## Homo sapiens Protogenin (PRTG)

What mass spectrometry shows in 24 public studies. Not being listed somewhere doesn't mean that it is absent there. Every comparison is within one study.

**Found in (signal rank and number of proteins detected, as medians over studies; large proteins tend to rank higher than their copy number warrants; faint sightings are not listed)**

- iPSC-derived midbrain progenitor cells  no. 1200 of 6700 (1 study)
- embryonic stem cells  no. 2000 of 9300 (2 studies, 720 to 3300)
- NT2-D1 cells  no. 1700 of 5000 (1 study)
- iPSC-derived cardiomyocytes  no. 2000 of 6200 (3 studies, 1100 to 5100)
- neural progenitor cells  no. 2200 of 7500 (2 studies, 2100 to 2300)
- embryoid bodies  no. 2100 of 7200 (1 study)
- stem cell-derived cerebral organoids  no. 2300 of 5600 (1 study)
- neural stem cell spheroids  no. 1700 of 2600 (1 study)
- iPSC-derived cardiac cells  no. 2800 of 6800 (1 study)
- foreskin fibroblasts  no. 3200 of 9000 (1 study)
- iPSC-derived neurons  no. 3300 of 7500 (2 studies, 1900 to 4800)
- hESC-derived organoids  no. 3700 of 7200 (1 study)
- HepG2 cells  no. 4600 of 8200 (1 study)

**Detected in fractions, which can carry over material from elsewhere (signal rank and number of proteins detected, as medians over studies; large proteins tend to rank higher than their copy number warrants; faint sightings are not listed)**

- 1411H cells, culture medium  no. 240 of 990 (1 study)

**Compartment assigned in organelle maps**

- nucleus (UniProt gives membrane)  NCI-H727 cells

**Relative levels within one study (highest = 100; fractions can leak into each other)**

- embryoid bodies 100, induced pluripotent stem cells 3, foreskin fibroblasts 2
- embryoid bodies 100, foreskin fibroblasts 45, embryonic stem cells 41
- embryoid bodies 100, foreskin fibroblasts 29, embryonic stem cells 26

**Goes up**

- embryoid bodies vs iPSCs [embryoid bodies differentiated from human hi12 iPSCs vs human hi12 induced pluripotent stem cells]: 35× (n=3)
- embryoid body differentiation vs undifferentiated stem cells [embryoid bodies differentiated from human H9 embryonic stem cells vs human H9 embryonic stem cells]: 2.4× (n=3)
- embryoid body differentiation vs undifferentiated stem cells [embryoid bodies differentiated from human HS980 embryonic stem cells vs human HS980 embryonic stem cells]: 3.7× (n=3)
- 10 mM FAC vs untreated [human Huh7 hepatoma cells]: 2.5× (n=4)
- 10 mM FAC with copper vs untreated [human Huh7 hepatoma cells]: 2.5× (n=4)
- day 1 vs day 0 of neuronal differentiation [H9 human embryonic stem cells differentiating into induced neurons by NGN2 induction]: 2.5× (n=2)
- day 2 vs day 0 of neuronal differentiation [H9 human embryonic stem cells differentiating into induced neurons by NGN2 induction]: 9.4× (n=2)
- day 4 vs day 0 of neuronal differentiation [H9 human embryonic stem cells differentiating into induced neurons by NGN2 induction]: 35× (n=2)
- day 6 vs day 0 of neuronal differentiation [H9 human embryonic stem cells differentiating into induced neurons by NGN2 induction]: 14× (n=2); this study has 3 more such comparisons
- day 3 of neuronal differentiation vs undifferentiated iPSCs [human KOLF2.1J iPSCs differentiated into neurons in culture]: 2.9× (n=5)
- day 9 of differentiation vs day 0 iPSCs [human Ff-I01 iPSCs differentiated into hepatocyte-like cells in 2D culture]: 3.4× (n=3)
- day 11 of differentiation vs day 0 iPSCs [human Ff-I01 iPSCs differentiated into hepatocyte-like cells in 2D culture]: 3.6× (n=3)
- day 13 of differentiation vs day 0 iPSCs [human Ff-I01 iPSCs differentiated into hepatocyte-like cells in 2D culture]: 2.9× (n=3)
- day 21 neural stem cells vs day 0 iPSCs [3D neural stem cell spheroids derived from human SBAD2 iPSCs by neural induction vs human SBAD2 induced pluripotent stem cells]: quantified only in D21 control (n=5)
- 1 day vs 0 min of differentiation [human pluripotent stem cells differentiating into cerebral organoids]: 1.7× (n=4)
- 4 days vs 0 min of differentiation [human pluripotent stem cells differentiating into cerebral organoids]: 2.4× (n=4)
- 2% DMSO vs N2B27 medium without DMSO [human naive pluripotent stem cells differentiated in 2D culture toward trophectoderm]: 1.7×

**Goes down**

- 14 days of differentiation (PBS) vs undifferentiated [human neural stem cells differentiated in culture for 14 days vs human neural stem cells in culture]: quantified only in undifferentiated (n=3)
- day 60 vs day 5 of maturation, wild type [human iPSC-derived cardiomyocytes]: quantified only in WT day 5 (n=3)
- day 60 vs day 5 of maturation, cTnC D65A mutant [human iPSC-derived cardiomyocytes]: quantified only in D65A day 5 (n=3)
- day 21 of differentiation vs day 0 iPSCs [human Ff-I01 iPSCs differentiated into hepatocyte-like cells in 2D culture]: 2× (n=3)

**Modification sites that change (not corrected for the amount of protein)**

- T610 and/or T614 and/or S615 phosphorylation (Q2VWP7): okadaic acid vs untreated [human retinal pigment epithelial cells]: 2.3× higher (n=3)